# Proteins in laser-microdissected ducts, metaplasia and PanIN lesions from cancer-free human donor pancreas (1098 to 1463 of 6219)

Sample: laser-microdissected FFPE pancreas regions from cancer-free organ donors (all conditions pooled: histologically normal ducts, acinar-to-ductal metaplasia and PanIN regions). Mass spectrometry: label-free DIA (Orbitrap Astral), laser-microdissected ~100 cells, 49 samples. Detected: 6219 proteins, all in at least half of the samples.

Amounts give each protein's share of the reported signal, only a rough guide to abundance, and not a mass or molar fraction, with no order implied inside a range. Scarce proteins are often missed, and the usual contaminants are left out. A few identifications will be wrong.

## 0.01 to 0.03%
gene,accession,description
AARS1,P49588,"Alanine--tRNA ligase, cytoplasmic"
ABCC3,O15438,ATP-binding cassette sub-family C member 3
ACAA1,P09110,"3-ketoacyl-CoA thiolase, peroxisomal"
ACAD9,Q9H845,"Complex I assembly factor ACAD9, mitochondrial"
ACADSB,P45954,"Short/branched chain specific acyl-CoA dehydrogenase, mitochondrial"
ACOT1,Q86TX2,Acyl-coenzyme A thioesterase 1
ACOT9,Q9Y305,"Acyl-coenzyme A thioesterase 9, mitochondrial"
ACTN1,P12814,Alpha-actinin-1
ADAR,P55265,Double-stranded RNA-specific adenosine deaminase
AIP,O00170,AH receptor-interacting protein
AK4,P27144,"Adenylate kinase 4, mitochondrial"
AKR1B1,P15121,Aldo-keto reductase family 1 member B1
ALAD,P13716,Delta-aminolevulinic acid dehydratase
ALCAM,Q13740,CD166 antigen
ALDOB,P05062,Fructose-bisphosphate aldolase B
AMPD2,Q01433,AMP deaminase 2
AMY2B,P19961,Alpha-amylase 2B
ANP32B,Q92688,Acidic leucine-rich nuclear phosphoprotein 32 family member B
ANXA13,P27216,Annexin A13
ANXA6,P08133,Annexin A6
ANXA9,O76027,Annexin A9
AP1M2,Q9Y6Q5,AP-1 complex subunit mu-2
AP2A1,O95782,AP-2 complex subunit alpha-1
AP2M1,Q96CW1,AP-2 complex subunit mu
AP2S1,P53680,AP-2 complex subunit sigma
APEH,P13798,Acylamino-acid-releasing enzyme
ARFGAP2,Q8N6H7,ADP-ribosylation factor GTPase-activating protein 2
ARFIP1,P53367,Arfaptin-1
ARPC1A,Q92747,Actin-related protein 2/3 complex subunit 1A
ATP6V1A,P38606,V-type proton ATPase catalytic subunit A
ATP6V1B2,P21281,"V-type proton ATPase subunit B, brain isoform"
AUH,Q13825,"Methylglutaconyl-CoA hydratase, mitochondrial"
BAX,Q07812,Apoptosis regulator BAX
BCAS1,O75363,Breast carcinoma-amplified sequence 1
BCAS2,O75934,Pre-mRNA-splicing factor SPF27
BNC2,Q6ZN30,Zinc finger protein basonuclin-2
BTF3L4,Q96K17,Transcription factor BTF3 homolog 4
C3,P01024,Complement C3
CAB39,Q9Y376,Calcium-binding protein 39
CALU,O43852,Calumenin
CAPN5,O15484,Calpain-5
CARHSP1,Q9Y2V2,Calcium-regulated heat-stable protein 1
CASK,O14936,Peripheral plasma membrane protein CASK
CC2D1A,Q6P1N0,Coiled-coil and C2 domain-containing protein 1A
CCDC6,Q16204,Coiled-coil domain-containing protein 6
CDC42BPA,Q5VT25,Serine/threonine-protein kinase MRCK alpha
CDC5L,Q99459,Cell division cycle 5-like protein
CDH17,Q12864,Cadherin-17
CDK5RAP3,Q96JB5,CDK5 regulatory subunit-associated protein 3
CDV3,Q9UKY7,Protein CDV3 homolog
CHD4,Q14839,Chromodomain-helicase-DNA-binding protein 4
CHMP3,Q9Y3E7,Charged multivesicular body protein 3
CHMP4B,Q9H444,Charged multivesicular body protein 4b
CLMN,Q96JQ2,Calmin
CLTB,P09497,Clathrin light chain B
CMAS,Q8NFW8,N-acylneuraminate cytidylyltransferase
CNNM3,Q8NE01,Metal transporter CNNM3
COASY,Q13057,Bifunctional coenzyme A synthase
COL18A1,P39060,Collagen alpha-1(XVIII) chain
COPE,O14579,Coatomer subunit epsilon
COPG2,Q9UBF2,Coatomer subunit gamma-2
COPS7A,Q9UBW8,COP9 signalosome complex subunit 7a
COQ8A,Q8NI60,"Atypical kinase COQ8A, mitochondrial"
CPD,O75976,Carboxypeptidase D
CPNE1,Q99829,Copine-1
CPSF6,Q16630,Cleavage and polyadenylation specificity factor subunit 6
CPT1A,P50416,"Carnitine O-palmitoyltransferase 1, liver isoform"
CPT2,P23786,"Carnitine O-palmitoyltransferase 2, mitochondrial"
CRIP2,P52943,Cysteine-rich protein 2
CRYL1,Q9Y2S2,Lambda-crystallin homolog
CSE1L,P55060,Exportin-2
CSTF2,P33240,Cleavage stimulation factor subunit 2
CTBP2,P56545,C-terminal-binding protein 2
CTRC,Q99895,Chymotrypsin-C
CYB5B,O43169,Cytochrome b5 type B
CZIB,Q9NWV4,CXXC motif containing zinc binding protein
DARS2,Q6PI48,"Aspartate--tRNA ligase, mitochondrial"
DCPS,Q96C86,m7GpppX diphosphatase
DCTN1,Q14203,Dynactin subunit 1
DDAH2,O95865,Putative hydrolase DDAH2
DDI2,Q5TDH0,Protein DDI1 homolog 2
DDX21,Q9NR30,Nucleolar RNA helicase 2
DDX23,Q9BUQ8,Probable ATP-dependent RNA helicase DDX23
DDX42,Q86XP3,ATP-dependent RNA helicase DDX42
DERA,Q9Y315,Deoxyribose-phosphate aldolase
DERL1,Q9BUN8,Derlin-1
DHCR7,Q9UBM7,7-dehydrocholesterol reductase
DLG1,Q12959,Disks large homolog 1
DNAH8,Q96JB1,Dynein axonemal heavy chain 8
DNAJC8,O75937,DnaJ homolog subfamily C member 8
DNM1L,O00429,Dynamin-1-like protein
DPP3,Q9NY33,Dipeptidyl peptidase 3
DUSP3,P51452,Dual specificity protein phosphatase 3
DYNC1I2,Q13409,Cytoplasmic dynein 1 intermediate chain 2
EBP,Q15125,"3-beta-hydroxysteroid-Delta(8),Delta(7)-isomerase"
EIF2S2,P20042,Eukaryotic translation initiation factor 2 subunit 2
EIF2S3,P41091,Eukaryotic translation initiation factor 2 subunit 3
EIF3B,P55884,Eukaryotic translation initiation factor 3 subunit B
EIF3C,Q99613,Eukaryotic translation initiation factor 3 subunit C
EIF3D,O15371,Eukaryotic translation initiation factor 3 subunit D
EIF3E,P60228,Eukaryotic translation initiation factor 3 subunit E
EIF3F,O00303,Eukaryotic translation initiation factor 3 subunit F
EIF3I,Q13347,Eukaryotic translation initiation factor 3 subunit I
EIF3L,Q9Y262,Eukaryotic translation initiation factor 3 subunit L
EMC1,Q8N766,ER membrane protein complex subunit 1
EPS8L3,Q8TE67,Epidermal growth factor receptor kinase substrate 8-like protein 3
ERAP1,Q9NZ08,Endoplasmic reticulum aminopeptidase 1
ERBB2,P04626,Receptor tyrosine-protein kinase erbB-2
ERG28,Q9UKR5,Ergosterol biosynthetic protein 28 homolog
ERMP1,Q7Z2K6,Endoplasmic reticulum metallopeptidase 1
ESYT1,Q9BSJ8,Extended synaptotagmin-1
ETF1,P62495,Eukaryotic peptide chain release factor subunit 1
FAM120A,Q9NZB2,Constitutive coactivator of PPAR-gamma-like protein 1
FAM98B,Q52LJ0,Protein FAM98B
FBP2,O00757,"Fructose-1,6-bisphosphatase isozyme 2"
FBXL12,Q9NXK8,F-box/LRR-repeat protein 12
FDXR,P22570,"NADPH:adrenodoxin oxidoreductase, mitochondrial"
FKBP3,Q00688,Peptidyl-prolyl cis-trans isomerase FKBP3
FN3KRP,Q9HA64,Ketosamine-3-kinase
FTH1,P02794,Ferritin heavy chain
FUS,P35637,RNA-binding protein FUS
G3BP1,Q13283,Ras GTPase-activating protein-binding protein 1
GALK2,Q01415,N-acetylgalactosamine kinase
GALNT3,Q14435,Polypeptide N-acetylgalactosaminyltransferase 3
GALNT4,Q8N4A0,Polypeptide N-acetylgalactosaminyltransferase 4
GALNT7,Q86SF2,N-acetylgalactosaminyltransferase 7
GAR1,Q9NY12,H/ACA ribonucleoprotein complex subunit 1
GATM,P50440,"Glycine amidinotransferase, mitochondrial"
GBP2,P32456,Guanylate-binding protein 2
GC,P02774,Vitamin D-binding protein
GCN1,Q92616,Stalled ribosome sensor GCN1
GDA,Q9Y2T3,Guanine deaminase
GDI1,P31150,Rab GDP dissociation inhibitor alpha
GFM1,Q96RP9,"Elongation factor G, mitochondrial"
GMPPA,Q96IJ6,Mannose-1-phosphate guanylyltransferase regulatory subunit alpha
GNA11,P29992,Guanine nucleotide-binding protein subunit alpha-11
GOLM2,Q6P4E1,Protein GOLM2
GPD1L,Q8N335,Glycerol-3-phosphate dehydrogenase 1-like protein
GRAMD4,Q6IC98,GRAM domain-containing protein 4
GRB2,P62993,Growth factor receptor-bound protein 2
GTF2I,P78347,General transcription factor II-I
GUSB,P08236,Beta-glucuronidase
H6PD,O95479,GDH/6PGL endoplasmic bifunctional protein
HACD3,Q9P035,Very-long-chain (3R)-3-hydroxyacyl-CoA dehydratase 3
HAGH,Q16775,"Hydroxyacylglutathione hydrolase, mitochondrial"
HCFC1,P51610,Host cell factor 1
HID1,Q8IV36,Protein HID1
HIP1R,O75146,Huntingtin-interacting protein 1-related protein
HLA-B,P01889,"HLA class I histocompatibility antigen, B alpha chain"
HSD17B11,Q8NBQ5,Estradiol 17-beta-dehydrogenase 11
HSPA4,P34932,Heat shock 70 kDa protein 4
HTATIP2,Q9BUP3,Protein HTATIP2
HUWE1,Q7Z6Z7,E3 ubiquitin-protein ligase HUWE1
IARS2,Q9NSE4,"Isoleucine--tRNA ligase, mitochondrial"
IDH2,P48735,"Isocitrate dehydrogenase [NADP], mitochondrial"
IDH3A,P50213,"Isocitrate dehydrogenase [NAD] subunit alpha, mitochondrial"
IGHA1,P01876,Immunoglobulin heavy constant alpha 1
IL18,Q14116,Interleukin-18
IMPA1,P29218,Inositol monophosphatase 1
IQCA1,Q86XH1,Dynein regulatory complex protein 11
IST1,P53990,IST1 homolog
ITGB4,P16144,Integrin beta-4
ITGB6,P18564,Integrin beta-6
ITPRIPL2,Q3MIP1,"Inositol 1,4,5-trisphosphate receptor-interacting protein-like 2"
JPT2,Q9H910,Jupiter microtubule associated homolog 2
KARS1,Q15046,Lysine--tRNA ligase
KCTD12,Q96CX2,BTB/POZ domain-containing protein KCTD12
KIAA1217,Q5T5P2,Sickle tail protein homolog
KIF13B,Q9NQT8,Kinesin-like protein KIF13B
KLC4,Q9NSK0,Kinesin light chain 4
KPNA3,O00505,Importin subunit alpha-4
KTN1,Q86UP2,Kinectin
LAMC1,P11047,Laminin subunit gamma-1
LBR,Q14739,Delta(14)-sterol reductase LBR
LCN2,P80188,Neutrophil gelatinase-associated lipocalin
LLGL2,Q6P1M3,LLGL scribble cell polarity complex component 2
LRBA,P50851,Lipopolysaccharide-responsive and beige-like anchor protein
LRRFIP1,Q32MZ4,Leucine-rich repeat flightless-interacting protein 1
LSM8,O95777,U6 snRNA-associated Sm-like protein LSm8
LUC7L2,Q9Y383,Putative RNA-binding protein Luc7-like 2
MAP7,Q14244,Ensconsin
MAPRE2,Q15555,Microtubule-associated protein RP/EB family member 2
MAVS,Q7Z434,Mitochondrial antiviral-signaling protein
MCCC1,Q96RQ3,"Methylcrotonoyl-CoA carboxylase subunit alpha, mitochondrial"
MCCC2,Q9HCC0,"Methylcrotonoyl-CoA carboxylase beta chain, mitochondrial"
MECP2,P51608,Methyl-CpG-binding protein 2
MIA3,Q5JRA6,Transport and Golgi organization protein 1 homolog
MISP3,Q96FF7,Uncharacterized protein MISP3
MSI2,Q96DH6,RNA-binding protein Musashi homolog 2
MTAP,Q13126,S-methyl-5'-thioadenosine phosphorylase
MYADM,Q96S97,Myeloid-associated differentiation marker
MYO6,Q9UM54,Unconventional myosin-VI
NACA,E9PAV3,"Nascent polypeptide-associated complex subunit alpha, muscle-specific form"
NAGK,Q9UJ70,N-acetyl-D-glucosamine kinase
NAP1L4,Q99733,Nucleosome assembly protein 1-like 4
NAPA,P54920,Alpha-soluble NSF attachment protein
NCEH1,Q6PIU2,Neutral cholesterol ester hydrolase 1
NCKAP1,Q9Y2A7,Nck-associated protein 1
NCLN,Q969V3,BOS complex subunit NCLN
NDUFA5,Q16718,NADH dehydrogenase [ubiquinone] 1 alpha subcomplex subunit 5
NDUFB11,Q9NX14,"NADH dehydrogenase [ubiquinone] 1 beta subcomplex subunit 11, mitochondrial"
NDUFS6,O75380,"NADH dehydrogenase [ubiquinone] iron-sulfur protein 6, mitochondrial"
NFATC2IP,Q8NCF5,NFATC2-interacting protein
NHP2,Q9NX24,H/ACA ribonucleoprotein complex subunit 2
NNT,Q13423,"NAD(P) transhydrogenase, mitochondrial"
NUDC,Q9Y266,Nuclear migration protein nudC
NUP205,Q92621,Nuclear pore complex protein Nup205
NUP50,Q9UKX7,Nuclear pore complex protein Nup50
NUP58,Q9BVL2,Nucleoporin p58/p45
NUTF2,P61970,Nuclear transport factor 2
OCIAD1,Q9NX40,OCIA domain-containing protein 1
OCLN,Q16625,Occludin
OLA1,Q9NTK5,Obg-like ATPase 1
ORM1,P02763,Alpha-1-acid glycoprotein 1
OSBP,P22059,Oxysterol-binding protein 1
OSTF1,Q92882,Osteoclast-stimulating factor 1
PACS1,Q6VY07,Phosphofurin acidic cluster sorting protein 1
PAFAH1B1,P43034,Platelet-activating factor acetylhydrolase IB subunit beta
PAPSS1,O43252,Bifunctional 3'-phosphoadenosine 5'-phosphosulfate synthase 1
PBDC1,Q9BVG4,Protein PBDC1
PCK2,Q16822,"Phosphoenolpyruvate carboxykinase [GTP], mitochondrial"
PCNA,P12004,Proliferating cell nuclear antigen
PDCD6,O75340,Programmed cell death protein 6
PEF1,Q9UBV8,Peflin
PEPD,P12955,Xaa-Pro dipeptidase
PFKM,P08237,"ATP-dependent 6-phosphofructokinase, muscle type"
PHF5A,Q7RTV0,PHD finger-like domain-containing protein 5A
PI4KA,P42356,Phosphatidylinositol 4-kinase alpha
PICALM,Q13492,Phosphatidylinositol-binding clathrin assembly protein
PITHD1,Q9GZP4,PITH domain-containing protein 1
PLCH1,Q4KWH8,"1-phosphatidylinositol 4,5-bisphosphate phosphodiesterase eta-1"
PLXNB2,O15031,Plexin-B2
PML,P29590,Protein PML
PMM2,O15305,Phosphomannomutase 2
PNPO,Q9NVS9,Pyridoxine-5'-phosphate oxidase
POLR2C,P19387,DNA-directed RNA polymerase II subunit RPB3
POR,P16435,NADPH--cytochrome P450 reductase
PPCS,Q9HAB8,Phosphopantothenate--cysteine ligase
PPM1G,O15355,Protein phosphatase 1G
PPP3CA,Q08209,Protein phosphatase 3 catalytic subunit alpha
PREB,Q9HCU5,Guanine nucleotide-exchange factor SEC12
PRMT1,Q99873,Protein arginine N-methyltransferase 1
PRMT5,O14744,Protein arginine N-methyltransferase 5
PRPS2,P11908,Ribose-phosphate pyrophosphokinase 2
PRRC1,Q96M27,Protein PRRC1
PSMB10,P40306,Proteasome subunit beta type-10
PSMB8,P28062,Proteasome subunit beta type-8
PSMB9,P28065,Proteasome subunit beta type-9
PSMC2,P35998,26S proteasome regulatory subunit 7
PSMD12,O00232,26S proteasome non-ATPase regulatory subunit 12
PSMD14,O00487,26S proteasome non-ATPase regulatory subunit 14
PSMD3,O43242,26S proteasome non-ATPase regulatory subunit 3
PSMD8,P48556,26S proteasome non-ATPase regulatory subunit 8
PSME3,P61289,Proteasome activator complex subunit 3
PTBP3,O95758,Polypyrimidine tract-binding protein 3
PTMS,P20962,Parathymosin
QARS1,P47897,Glutamine--tRNA ligase
QSOX1,O00391,Sulfhydryl oxidase 1
RAB25,P57735,Ras-related protein Rab-25
RAB5A,P20339,Ras-related protein Rab-5A
RABL3,Q5HYI8,Rab-like protein 3
RANBP3,Q9H6Z4,Ran-binding protein 3
RBM12B,Q8IXT5,RNA-binding protein 12B
RBM25,P49756,RNA-binding protein 25
RBM47,A0AV96,RNA-binding protein 47
RBMXL1,Q96E39,"RNA binding motif protein, X-linked-like-1"
RBP1,P09455,Retinol-binding protein 1
RCN1,Q15293,Reticulocalbin-1
RDH10,Q8IZV5,Retinol dehydrogenase 10
RDH14,Q9HBH5,Retinol dehydrogenase 14
REG1A,P05451,Lithostathine-1-alpha
REXO4,Q9GZR2,RNA exonuclease 4
RHOT2,Q8IXI1,Mitochondrial Rho GTPase 2
RMDN3,Q96TC7,Regulator of microtubule dynamics protein 3
RO60,P10155,RNA-binding protein RO60
RPE,Q96AT9,Ribulose-phosphate 3-epimerase
RPL21,P46778,Large ribosomal subunit protein eL21
RPL36AL,Q969Q0,Ribosomal protein eL42-like
RPRD1B,Q9NQG5,Regulation of nuclear pre-mRNA domain-containing protein 1B
RPS6KA3,P51812,Ribosomal protein S6 kinase alpha-3
RSL1D1,O76021,Ribosomal L1 domain-containing protein 1
S100A13,Q99584,Protein S100-A13
S100A14,Q9HCY8,Protein S100-A14
SAFB2,Q14151,Scaffold attachment factor B2
SAMHD1,Q9Y3Z3,Deoxynucleoside triphosphate triphosphohydrolase SAMHD1
SAMM50,Q9Y512,Sorting and assembly machinery component 50 homolog
SAP18,O00422,Histone deacetylase complex subunit SAP18
SARG,Q9BW04,Specifically androgen-regulated gene protein
SARS2,Q9NP81,"Serine--tRNA ligase, mitochondrial"
SBDS,Q9Y3A5,Ribosome maturation protein SBDS
SCLY,Q96I15,Selenocysteine lyase
SCP2,P22307,Sterol carrier protein 2
SEC11A,P67812,Signal peptidase complex catalytic subunit SEC11A
SEC22B,O75396,Vesicle-trafficking protein SEC22b
SEC23B,Q15437,Protein transport protein Sec23B
SEC23IP,Q9Y6Y8,SEC23-interacting protein
SEC24C,P53992,Protein transport protein Sec24C
SF3A3,Q12874,Splicing factor 3A subunit 3
SF3B6,Q9Y3B4,Splicing factor 3B subunit 6
SFXN1,Q9H9B4,Sideroflexin-1
SH3BGRL,O75368,Adapter SH3BGRL
SKP1,P63208,S-phase kinase-associated protein 1
SLC25A20,O43772,Mitochondrial carnitine/acylcarnitine carrier protein
SMARCD2,Q92925,SWI/SNF-related matrix-associated actin-dependent regulator of chromatin subfamily D member 2
SMC3,Q9UQE7,Structural maintenance of chromosomes protein 3
SMS,P52788,Spermine synthase
SNRNP40,Q96DI7,U5 small nuclear ribonucleoprotein 40 kDa protein
SNRPA,P09012,U1 small nuclear ribonucleoprotein A
SNRPGP15/SNRPG,A8MWD9,Putative small nuclear ribonucleoprotein G-like protein 15
SNW1,Q13573,SNW domain-containing protein 1
SNX12,Q9UMY4,Sorting nexin-12
SNX2,O60749,Sorting nexin-2
SOD1,P00441,Superoxide dismutase [Cu-Zn]
SOD3,P08294,Extracellular superoxide dismutase [Cu-Zn]
SON,P18583,Protein SON
SORBS2,O94875,Sorbin and SH3 domain-containing protein 2
SPCS2,Q15005,Signal peptidase complex subunit 2
SPCS3,P61009,Signal peptidase complex subunit 3
SRPRB,Q9Y5M8,Signal recognition particle receptor subunit beta
SSH3,Q8TE77,Protein phosphatase Slingshot homolog 3
STX12,Q86Y82,Syntaxin-12
SUMF2,Q8NBJ7,Inactive C-alpha-formylglycine-generating enzyme 2
SUPT16H,Q9Y5B9,FACT complex subunit SPT16
SYNE2,Q8WXH0,Nesprin-2
TARS1,P26639,"Threonine--tRNA ligase 1, cytoplasmic"
TAX1BP3,O14907,Tax1-binding protein 3
TBCC,Q15814,Tubulin-specific chaperone C
TCEA1,P23193,Transcription elongation factor A protein 1
TECPR2,O15040,Tectonin beta-propeller repeat-containing protein 2
TES,Q9UGI8,Testin
TIMP1,P01033,Metalloproteinase inhibitor 1
TJP1,Q07157,Tight junction protein 1
TJP2,Q9UDY2,Tight junction protein 2
TM9SF3,Q9HD45,Transmembrane 9 superfamily member 3
TMEM30B,Q3MIR4,Cell cycle control protein 50B
TMOD3,Q9NYL9,Tropomodulin-3
TNPO1,Q92973,Transportin-1
TOMM70,O94826,Mitochondrial import receptor subunit TOM70
TOR1AIP1,Q5JTV8,Torsin-1A-interacting protein 1
TP53BP1,Q12888,TP53-binding protein 1
TPM2,P07951,Tropomyosin beta chain
TPPP3,Q9BW30,Tubulin polymerization-promoting protein family member 3
TPR,P12270,Nucleoprotein TPR
TRA2A,Q13595,Transformer-2 protein homolog alpha
TRIQK,Q629K1,Triple QxxK/R motif-containing protein
TSPO,P30536,Translocator protein
TTLL12,Q14166,Tubulin--tyrosine ligase-like protein 12
TUT7,Q5VYS8,Terminal uridylyltransferase 7
TXNDC12,O95881,Thioredoxin domain-containing protein 12
TXNRD1,Q16881,"Thioredoxin reductase 1, cytoplasmic"
UBE2D3,P61077,Ubiquitin-conjugating enzyme E2 D3
UBE2I,P63279,SUMO-conjugating enzyme UBC9
UBQLN1,Q9UMX0,Ubiquilin-1
UPF1,Q92900,Regulator of nonsense transcripts 1
UQCRQ,O14949,Cytochrome b-c1 complex subunit 8
UROD,P06132,Uroporphyrinogen decarboxylase
USP24,Q9UPU5,Ubiquitin carboxyl-terminal hydrolase 24
USP7,Q93009,Ubiquitin carboxyl-terminal hydrolase 7
VAPB,O95292,Vesicle-associated membrane protein-associated protein B/C
VPS36,Q86VN1,Vacuolar protein-sorting-associated protein 36
VTN,P04004,Vitronectin
WASF2,Q9Y6W5,Actin-binding protein WASF2
XPO1,O14980,Exportin-1
ZNF207,O43670,BUB3-interacting and GLEBS motif-containing protein ZNF207
ZNF638,Q14966,Zinc finger protein 638
ZYX,Q15942,Zyxin